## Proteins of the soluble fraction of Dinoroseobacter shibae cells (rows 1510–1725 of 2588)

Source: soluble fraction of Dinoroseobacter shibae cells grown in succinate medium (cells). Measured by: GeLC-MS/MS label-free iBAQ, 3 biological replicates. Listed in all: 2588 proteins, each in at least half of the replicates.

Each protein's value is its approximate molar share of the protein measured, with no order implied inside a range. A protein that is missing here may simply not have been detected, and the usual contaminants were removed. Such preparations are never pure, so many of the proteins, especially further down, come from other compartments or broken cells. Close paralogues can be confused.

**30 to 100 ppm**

| gene or accession | description |
| --- | --- |
| bpt | Aspartate/glutamate leucyltransferase |
| Dshi_0024 | adenine-specific methyltransferase[Dinoroseobacter shibae DFL-12 DSM 16493] |
| Dshi_0025 | transcriptional activator anti-ECFsigma factor[Dinoroseobacter shibae DFL-12 DSM 16493] |
| Dshi_0040 | protein of unknown function DUF1330[Dinoroseobacter shibae DFL-12 DSM 16493] |
| Dshi_0054 | glutathione S-transferase like protein[Dinoroseobacter shibae DFL-12 DSM 16493] |
| Dshi_0055 | DNA polymerase III, delta subunit[Dinoroseobacter shibae DFL-12 DSM 16493] |
| Dshi_0070 | hemimethylated DNA binding protein[Dinoroseobacter shibae DFL-12 DSM 16493] |
| Dshi_0120 | GCN5-related N-acetyltransferase[Dinoroseobacter shibae DFL-12 DSM 16493] |
| Dshi_0122 | OmpA/MotB domain protein[Dinoroseobacter shibae DFL-12 DSM 16493] |
| Dshi_0153 | FAD dependent oxidoreductase[Dinoroseobacter shibae DFL-12 DSM 16493] |
| Dshi_0161 | possible cobalt transporter, subunit CbtA[Dinoroseobacter shibae DFL-12 DSM 16493] |
| Dshi_0194 | GTP pyrophosphokinase[Dinoroseobacter shibae DFL-12 DSM 16493] |
| Dshi_0207 | phosphotransferase system[Dinoroseobacter shibae DFL-12 DSM 16493] |
| Dshi_0209 | Nucleotide-binding protein Dshi_0209 |
| Dshi_0224 | Methyltransferase |
| Dshi_0232 | Hedgehog/Intein (Hint) domain-containing protein |
| Dshi_0239 | aspartate dehydrogenase[Dinoroseobacter shibae DFL-12 DSM 16493] |
| Dshi_0325 | 3-ketoacyl-(acyl-carrier-protein) reductase[Dinoroseobacter shibae DFL-12 DSM 16493] |
| Dshi_0342 | tRNA (guanine-N1)-methyltransferase[Dinoroseobacter shibae DFL-12 DSM 16493] |
| Dshi_0363 | DNA mismatch repair protein MutL[Dinoroseobacter shibae DFL-12 DSM 16493] |
| Dshi_0470 | sulphur oxidation protein SoxZ[Dinoroseobacter shibae DFL-12 DSM 16493] |
| Dshi_0500 | Molybdopterin-guanine dinucleotide biosynthesis protein A |
| Dshi_0522 | transcriptional regulator[Dinoroseobacter shibae DFL-12 DSM 16493] |
| Dshi_0523 | L-fuculose-phosphate aldolase[Dinoroseobacter shibae DFL-12 DSM 16493] |
| Dshi_0535 | pyruvate dehydrogenase E1 component subunit[Dinoroseobacter shibae DFL-12 DSM 16493] |
| Dshi_0545 | HAD-superfamily hydrolase[Dinoroseobacter shibae DFL-12 DSM 16493] |
| Dshi_0552 | sugar isomerase[Dinoroseobacter shibae DFL-12 DSM 16493] |
| Dshi_0555 | ribulokinase[Dinoroseobacter shibae DFL-12 DSM 16493] |
| Dshi_0570 | ABC-type cobalamin/Fe3+-siderophores transport[Dinoroseobacter shibae DFL-12 DSM 16493] |
| Dshi_0571 | hemin import ATP-binding protein hmuV[Dinoroseobacter shibae DFL-12 DSM 16493] |
| Dshi_0585 | capsule polysaccharide export[Dinoroseobacter shibae DFL-12 DSM 16493] |
| Dshi_0631 | glycerol-3-phosphate regulon repressor[Dinoroseobacter shibae DFL-12 DSM 16493] |
| Dshi_0673 | Lipoprotein |
| Dshi_0688 | fumarate reductase/succinate dehydrogenase[Dinoroseobacter shibae DFL-12 DSM 16493] |
| Dshi_0689 | methylisocitrate lyase[Dinoroseobacter shibae DFL-12 DSM 16493] |
| Dshi_0701 | methyltransferase domain protein[Dinoroseobacter shibae DFL-12 DSM 16493] |
| Dshi_0705 | Glycosyltransferase 61 catalytic domain-containing protein |
| Dshi_0709 | acyl CoA:acetate/3-ketoacid CoA transferase,[Dinoroseobacter shibae DFL-12 DSM 16493] |
| Dshi_0715 | protein of unknown function DUF465[Dinoroseobacter shibae DFL-12 DSM 16493] |
| Dshi_0761 | Uncharacterized protein |
| Dshi_0770 | arsenate reductase and related[Dinoroseobacter shibae DFL-12 DSM 16493] |
| Dshi_0780 | alpha/beta hydrolase fold protein[Dinoroseobacter shibae DFL-12 DSM 16493] |
| Dshi_0841 | Uncharacterized protein |
| Dshi_0846 | arsenate reductase[Dinoroseobacter shibae DFL-12 DSM 16493] |
| Dshi_0850 | DEAD/DEAH box helicase domain protein[Dinoroseobacter shibae DFL-12 DSM 16493] |
| Dshi_0959 | transcriptional regulator[Dinoroseobacter shibae DFL-12 DSM 16493] |
| Dshi_0993 | TRAP transporter solute receptor[Dinoroseobacter shibae DFL-12 DSM 16493] |
| Dshi_1000 | AMP-dependent synthetase and ligase[Dinoroseobacter shibae DFL-12 DSM 16493] |
| Dshi_1001 | D-isomer specific 2-hydroxyacid dehydrogenase[Dinoroseobacter shibae DFL-12 DSM 16493] |
| Dshi_1028 | Lipopolysaccharide assembly protein A domain-containing protein |
| Dshi_1039 | monooxygenase FAD-binding[Dinoroseobacter shibae DFL-12 DSM 16493] |
| Dshi_1043 | TRAP dicarboxylate transporter- DctP subunit[Dinoroseobacter shibae DFL-12 DSM 16493] |
| Dshi_1047 | FAS1-like dehydratase domain-containing protein |
| Dshi_1050 | ChrR-like cupin domain-containing protein |
| Dshi_1061 | Uncharacterized protein |
| Dshi_1109 | biopolymer transport TolR[Dinoroseobacter shibae DFL-12 DSM 16493] |
| Dshi_1161 | amidohydrolase[Dinoroseobacter shibae DFL-12 DSM 16493] |
| Dshi_1171 | penicillin-binding protein[Dinoroseobacter shibae DFL-12 DSM 16493] |
| Dshi_1182 | 5-aminolevulinic acid synthase[Dinoroseobacter shibae DFL-12 DSM 16493] |
| Dshi_1192 | DNA polymerase III chi subunit HolC[Dinoroseobacter shibae DFL-12 DSM 16493] |
| Dshi_1229 | peptidase C26[Dinoroseobacter shibae DFL-12 DSM 16493] |
| Dshi_1241 | KDPG and KHG aldolase[Dinoroseobacter shibae DFL-12 DSM 16493] |
| Dshi_1242 | 2-dehydro-3-deoxygalactonokinase[Dinoroseobacter shibae DFL-12 DSM 16493] |
| Dshi_1244 | dihydroxy-acid dehydratase[Dinoroseobacter shibae DFL-12 DSM 16493] |
| Dshi_1248 | extracellular solute-binding protein family 1[Dinoroseobacter shibae DFL-12 DSM 16493] |
| Dshi_1266 | ketose-bisphosphate aldolase[Dinoroseobacter shibae DFL-12 DSM 16493] |
| Dshi_1268 | PfkB domain protein[Dinoroseobacter shibae DFL-12 DSM 16493] |
| Dshi_1289 | glutamine amidotransferase class-I[Dinoroseobacter shibae DFL-12 DSM 16493] |
| Dshi_1297 | acyl-CoA dehydrogenase domain protein[Dinoroseobacter shibae DFL-12 DSM 16493] |
| Dshi_1349 | ABC transporter related[Dinoroseobacter shibae DFL-12 DSM 16493] |
| Dshi_1390 | NADH:ubiquinone oxidoreductase 17.2 kD subunit[Dinoroseobacter shibae DFL-12 DSM 16493] |
| Dshi_1429 | short-chain dehydrogenase/reductase SDR[Dinoroseobacter shibae DFL-12 DSM 16493] |
| Dshi_1444 | TRAP transporter[Dinoroseobacter shibae DFL-12 DSM 16493] |
| Dshi_1449 | TonB-dependent receptor[Dinoroseobacter shibae DFL-12 DSM 16493] |
| Dshi_1474 | glutamyl-tRNA synthetase class Ic[Dinoroseobacter shibae DFL-12 DSM 16493] |
| Dshi_1487 | oligopeptide/dipeptide ABC transporter[Dinoroseobacter shibae DFL-12 DSM 16493] |
| Dshi_1498 | putative membrane-associated zinc[Dinoroseobacter shibae DFL-12 DSM 16493] |
| Dshi_1516 | NIF system FeS cluster assembly NifU N-terminal domain-containing protein |
| Dshi_1527 | PAS domain-containing protein |
| Dshi_1532 | histidine kinase[Dinoroseobacter shibae DFL-12 DSM 16493] |
| Dshi_1595 | putative polyphosphate kinase 2[Dinoroseobacter shibae DFL-12 DSM 16493] |
| Dshi_1618 | UDP-3-O-[3-hydroxymyristoyl] glucosamine[Dinoroseobacter shibae DFL-12 DSM 16493] |
| Dshi_1653 | HTH-type transcriptional regulator[Dinoroseobacter shibae DFL-12 DSM 16493] |
| Dshi_1661 | transcription antitermination regulatory[Dinoroseobacter shibae DFL-12 DSM 16493] |
| Dshi_1662 | periplasmic binding protein-like II[Dinoroseobacter shibae DFL-12 DSM 16493] |
| Dshi_1663 | periplasmic binding protein-like II[Dinoroseobacter shibae DFL-12 DSM 16493] |
| Dshi_1680 | 2Fe-2S ferredoxin-type domain-containing protein |
| Dshi_1691 | cobalamin (vitamin B12) biosynthesis CbiD[Dinoroseobacter shibae DFL-12 DSM 16493] |
| Dshi_1693 | cobyrinic acid A,C-diamide synthase[Dinoroseobacter shibae DFL-12 DSM 16493] |
| Dshi_1697 | DUF6680 domain-containing protein |
| Dshi_1703 | putative zinc uptake regulation protein[Dinoroseobacter shibae DFL-12 DSM 16493] |
| Dshi_1727 | SPOR domain-containing protein |
| Dshi_1736 | putative cell division protein ZapA[Dinoroseobacter shibae DFL-12 DSM 16493] |
| Dshi_1750 | acyl-CoA dehydrogenase[Dinoroseobacter shibae DFL-12 DSM 16493] |
| Dshi_1798 | anthranilate synthase component II[Dinoroseobacter shibae DFL-12 DSM 16493] |
| Dshi_1820 | putative mannosyl-3-phosphoglycerate[Dinoroseobacter shibae DFL-12 DSM 16493] |
| Dshi_1837 | yjeF related protein[Dinoroseobacter shibae DFL-12 DSM 16493] |
| Dshi_1847 | Nitrile hydratase beta subunit-like N-terminal domain-containing protein |
| Dshi_1858 | protein-export membrane protein[Dinoroseobacter shibae DFL-12 DSM 16493] |
| Dshi_1867 | glutamine synthetase 3[Dinoroseobacter shibae DFL-12 DSM 16493] |
| Dshi_1881 | ATP-dependent transcriptional regulator |
| Dshi_1885 | putative salicylate hydroxylase[Dinoroseobacter shibae DFL-12 DSM 16493] |
| Dshi_1909 | Uracil-DNA glycosylase-like domain-containing protein |
| Dshi_1917 | putative modification methylase[Dinoroseobacter shibae DFL-12 DSM 16493] |
| Dshi_1924 | putative TRAP transporter solute receptor[Dinoroseobacter shibae DFL-12 DSM 16493] |
| Dshi_1942 | putative GSCFA family protein[Dinoroseobacter shibae DFL-12 DSM 16493] |
| Dshi_1949 | Uncharacterized protein |
| Dshi_1962 | putative modular PKS system[Dinoroseobacter shibae DFL-12 DSM 16493] |
| Dshi_1972 | putative pyruvate dehydrogenase complex[Dinoroseobacter shibae DFL-12 DSM 16493] |
| Dshi_1982 | aldo/keto reductase family protein[Dinoroseobacter shibae DFL-12 DSM 16493] |
| Dshi_1989 | Uncharacterized protein |
| Dshi_2013 | HAD-superfamily hydrolase |
| Dshi_2025 | D-lyxose ketol-isomerase |
| Dshi_2035 | putative gluconate 5-dehydrogenase[Dinoroseobacter shibae DFL-12 DSM 16493] |
| Dshi_2040 | putative universal stress protein[Dinoroseobacter shibae DFL-12 DSM 16493] |
| Dshi_2067 | sulfate transporter[Dinoroseobacter shibae DFL-12 DSM 16493] |
| Dshi_2096 | cobyric acid synthase[Dinoroseobacter shibae DFL-12 DSM 16493] |
| Dshi_2106 | HTH cro/C1-type domain-containing protein |
| Dshi_2126 | creatinase[Dinoroseobacter shibae DFL-12 DSM 16493] |
| Dshi_2141 | Tellurite resistance TerB family protein |
| Dshi_2144 | threonine aldolase[Dinoroseobacter shibae DFL-12 DSM 16493] |
| Dshi_2185 | Lipid/polyisoprenoid-binding YceI-like domain-containing protein |
| Dshi_2191 | putative ETC complex I subunit conserved region[Dinoroseobacter shibae DFL-12 DSM 16493] |
| Dshi_2214 | ABM domain-containing protein |
| Dshi_2217 | Transcription factor zinc-finger domain-containing protein |
| Dshi_2218 | putative Acyl-CoA thioester hydrolase[Dinoroseobacter shibae DFL-12 DSM 16493] |
| Dshi_2256 | riboflavin biosynthesis protein[Dinoroseobacter shibae DFL-12 DSM 16493] |
| Dshi_2262 | DNA primase[Dinoroseobacter shibae DFL-12 DSM 16493] |
| Dshi_2311 | bifunctional protein[Dinoroseobacter shibae DFL-12 DSM 16493] |
| Dshi_2363 | urease accessory domain protein[Dinoroseobacter shibae DFL-12 DSM 16493] |
| Dshi_2380 | ABC transporter[Dinoroseobacter shibae DFL-12 DSM 16493] |
| Dshi_2403 | Histidine kinase |
| Dshi_2417 | cell division protein[Dinoroseobacter shibae DFL-12 DSM 16493] |
| Dshi_2437 | L-rhamnose isomerase[Dinoroseobacter shibae DFL-12 DSM 16493] |
| Dshi_2522 | putative peroxiredoxin[Dinoroseobacter shibae DFL-12 DSM 16493] |
| Dshi_2543 | putative binding protein[Dinoroseobacter shibae DFL-12 DSM 16493] |
| Dshi_2566 | putative bifunctional enzyme[Dinoroseobacter shibae DFL-12 DSM 16493] |
| Dshi_2699 | putative high-affinity branched-chain amino acid[Dinoroseobacter shibae DFL-12 DSM 16493] |
| Dshi_2712 | putative phosphatidylethanolamine[Dinoroseobacter shibae DFL-12 DSM 16493] |
| Dshi_2757 | alkanesulfonate monooxygenase[Dinoroseobacter shibae DFL-12 DSM 16493] |
| Dshi_2768 | Metallophosphoesterase |
| Dshi_2790 | RNA pseudouridine synthase[Dinoroseobacter shibae DFL-12 DSM 16493] |
| Dshi_2804 | diheme cytochrome c[Dinoroseobacter shibae DFL-12 DSM 16493] |
| Dshi_2814 | guanylate cyclase |
| Dshi_2820 | response regulator[Dinoroseobacter shibae DFL-12 DSM 16493] |
| Dshi_2822 | NUDIX hydrolase[Dinoroseobacter shibae DFL-12 DSM 16493] |
| Dshi_2828 | AAA+ ATPase domain-containing protein |
| Dshi_2833 | [Protein-PII] uridylyltransferase[Dinoroseobacter shibae DFL-12 DSM 16493] |
| Dshi_2843 | ribose import ATP-binding protein[Dinoroseobacter shibae DFL-12 DSM 16493] |
| Dshi_2913 | ABC transporter ATP binding protein[Dinoroseobacter shibae DFL-12 DSM 16493] |
| Dshi_2914 | putative alpha/beta hydrolase[Dinoroseobacter shibae DFL-12 DSM 16493] |
| Dshi_2918 | N-acetyltransferase domain-containing protein |
| Dshi_2940 | OmpA-like domain-containing protein |
| Dshi_2943 | DUF2125 domain-containing protein |
| Dshi_3023 | endonuclease III[Dinoroseobacter shibae DFL-12 DSM 16493] |
| Dshi_3024 | ADA regulatory protein[Dinoroseobacter shibae DFL-12 DSM 16493] |
| Dshi_3026 | pyruvate dehydrogenase complex repressor[Dinoroseobacter shibae DFL-12 DSM 16493] |
| Dshi_3056 | ABC transporter related[Dinoroseobacter shibae DFL-12 DSM 16493] |
| Dshi_3075 | electron transfer flavoprotein-ubiquinone[Dinoroseobacter shibae DFL-12 DSM 16493] |
| Dshi_3099 | protein of unknown function DUF558[Dinoroseobacter shibae DFL-12 DSM 16493] |
| Dshi_3133 | putative transcriptional regulator[Dinoroseobacter shibae DFL-12 DSM 16493] |
| Dshi_3144 | sugar ABC transporter, periplasmic sugar-binding[Dinoroseobacter shibae DFL-12 DSM 16493] |
| Dshi_3149 | putative D-alanyl-d-alanine dipeptidase[Dinoroseobacter shibae DFL-12 DSM 16493] |
| Dshi_3204 | polysaccharide deacetylase[Dinoroseobacter shibae DFL-12 DSM 16493] |
| Dshi_3205 | hydroxyisourate hydrolase[Dinoroseobacter shibae DFL-12 DSM 16493] |
| Dshi_3215 | CRISPR-associated protein, Cse1 family[Dinoroseobacter shibae DFL-12 DSM 16493] |
| Dshi_3218 | CRISPR-associated protein Cas5 family[Dinoroseobacter shibae DFL-12 DSM 16493] |
| Dshi_3245 | putative proteasome-type protease[Dinoroseobacter shibae DFL-12 DSM 16493] |
| Dshi_3252 | flagellar basal-body rod protein FlgG[Dinoroseobacter shibae DFL-12 DSM 16493] |
| Dshi_3313 | Dimethlysulfonioproprionate lyase DddL |
| Dshi_3321 | CreA family protein[Dinoroseobacter shibae DFL-12 DSM 16493] |
| Dshi_3323 | transcriptional regulator[Dinoroseobacter shibae DFL-12 DSM 16493] |
| Dshi_3325 | serine--glyoxylate aminotransferase[Dinoroseobacter shibae DFL-12 DSM 16493] |
| Dshi_3334 | ATP-dependent DNA helicase RecQ[Dinoroseobacter shibae DFL-12 DSM 16493] |
| Dshi_3344 | aminoglycoside phosphotransferase[Dinoroseobacter shibae DFL-12 DSM 16493] |
| Dshi_3348 | rhodanese domain protein[Dinoroseobacter shibae DFL-12 DSM 16493] |
| Dshi_3367 | 2-polyprenylphenol 6-hydroxylase[Dinoroseobacter shibae DFL-12 DSM 16493] |
| Dshi_3434 | protein of unknown function UPF0079[Dinoroseobacter shibae DFL-12 DSM 16493] |
| Dshi_3437 | double-strand break repair helicase AddB[Dinoroseobacter shibae DFL-12 DSM 16493] |
| Dshi_3438 | double-strand break repair helicase AddA[Dinoroseobacter shibae DFL-12 DSM 16493] |
| Dshi_3479 | P-hydroxybenzoate hydroxylase[Dinoroseobacter shibae DFL-12 DSM 16493] |
| Dshi_3492 | 23S rRNA (uracil-5-)-methyltransferase RumA[Dinoroseobacter shibae DFL-12 DSM 16493] |
| Dshi_3526 | 1-deoxy-D-xylulose-5-phosphate synthase[Dinoroseobacter shibae DFL-12 DSM 16493] |
| Dshi_3542 | PuhC protein[Dinoroseobacter shibae DFL-12 DSM 16493] |
| Dshi_3601 | protein of unknown function DUF302[Dinoroseobacter shibae DFL-12 DSM 16493] |
| Dshi_3609 | heavy metal translocating P-type ATPase[Dinoroseobacter shibae DFL-12 DSM 16493] |
| Dshi_3623 | transcriptional regulator[Dinoroseobacter shibae DFL-12 DSM 16493] |
| Dshi_3648 | P-type DNA transfer ATPase VirB11[Dinoroseobacter shibae DFL-12 DSM 16493] |
| Dshi_3656 | relaxase/mobilization nuclease family protein[Dinoroseobacter shibae DFL-12 DSM 16493] |
| Dshi_3729 | Toxin YhaV |
| Dshi_3785 | multicopper oxidase[Dinoroseobacter shibae DFL-12 DSM 16493] |
| Dshi_3806 | NADH-ubiquinone oxidoreductase chain 4L[Dinoroseobacter shibae DFL-12 DSM 16493] |
| Dshi_3814 | beta-lactamase domain protein[Dinoroseobacter shibae DFL-12 DSM 16493] |
| Dshi_3822 | phenylacetate-CoA oxygenase/reductase[Dinoroseobacter shibae DFL-12 DSM 16493] |
| Dshi_3869 | Polysaccharide pyruvyl transferase domain-containing protein |
| Dshi_3972 | Uncharacterized protein |
| Dshi_3987 | Uncharacterized protein |
| Dshi_4011 | Toxin |
| Dshi_4025 | Conserved hypothetical memebrane protein |
| Dshi_4067 | Transcription factor LuxR-like autoinducer-binding domain-containing protein |
| Dshi_4119 | NAD-dependent epimerase/dehydratase[Dinoroseobacter shibae DFL-12 DSM 16493] |
| Dshi_4144 | transferase hexapeptide repeat containing[Dinoroseobacter shibae DFL-12 DSM 16493] |
| Dshi_4157 | flavin-containing monooxygenase, putative[Dinoroseobacter shibae DFL-12 DSM 16493] |
| Dshi_4160 | light-dependent protochlorophyllide reductase[Dinoroseobacter shibae DFL-12 DSM 16493] |
| Dshi_4197 | Tripartite tricarboxylate transporter substrate binding protein |
| Dshi_4212 | partitioning protein ParB[Dinoroseobacter shibae DFL-12 DSM 16493] |
| gcvH | Glycine cleavage system H protein |
| psd | Phosphatidylserine decarboxylase proenzyme |
| rbfA | Ribosome-binding factor A |
| rnc | Ribonuclease 3 |
| tgt | Queuine tRNA-ribosyltransferase |
| truA | tRNA pseudouridine synthase A |
| tsaD | tRNA N6-adenosine threonylcarbamoyltransferase |
| ureA | Urease subunit gamma |
| ureD | Urease accessory protein UreD |
| ureG | Urease accessory protein UreG |